XP_003354151.1 cAMP-dependent protein kinase catalytic subunit alpha isoform X2 in Sus scrofa

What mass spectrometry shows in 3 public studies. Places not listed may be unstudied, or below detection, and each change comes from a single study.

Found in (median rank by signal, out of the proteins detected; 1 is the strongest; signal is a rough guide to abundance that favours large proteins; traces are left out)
- skeletal muscle (upper arm) | no. 520 of 1600 (1 study)
- heart | no. 390 of 900 (1 study)
- skeletal muscle (thigh) | no. 560 of 1700 (1 study)
- skeletal muscle | no. 700 of 1800 (2 studies, 650 to 750)
- triceps brachii muscle | no. 600 of 950 (1 study)
- biceps femoris muscle | no. 630 of 910 (1 study)
- muscle satellite cells | no. 1200 of 2700 (1 study)

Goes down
- DMD exon 52 deletion vs wild type, younger than 1 week [skeletal muscle of domestic pigs]: 1.6x (n=4)